**Zea mays Peroxidase (B6THU9)**

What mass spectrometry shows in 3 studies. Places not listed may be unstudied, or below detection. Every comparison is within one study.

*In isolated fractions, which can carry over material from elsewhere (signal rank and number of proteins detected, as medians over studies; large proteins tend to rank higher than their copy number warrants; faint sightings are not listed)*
• leaf, depleted of abundant proteins [no. 320 of 2100 (1 study)]
• root apoplast, apoplastic fluid [no. 240 of 1200 (1 study)]
• root, soluble fraction [no. 300 of 1100 (1 study)]

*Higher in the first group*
• drought (10 days) vs well-watered, in inbred B73, in RuBisCO-depleted leaf extracts of maize inbred B73: 2.2x (n=3)